NCU00673, Serine protease p2 in Neurospora crassa

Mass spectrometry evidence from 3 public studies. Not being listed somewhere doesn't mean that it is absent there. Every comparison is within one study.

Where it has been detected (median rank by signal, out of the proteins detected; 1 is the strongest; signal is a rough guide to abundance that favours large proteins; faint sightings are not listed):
* mycelium: rank 410 of 3600 (1 study)
* conidia: rank 530 of 3600 (1 study)
* cultured cells: rank 620 of 3200 (2 studies, 240 to 990)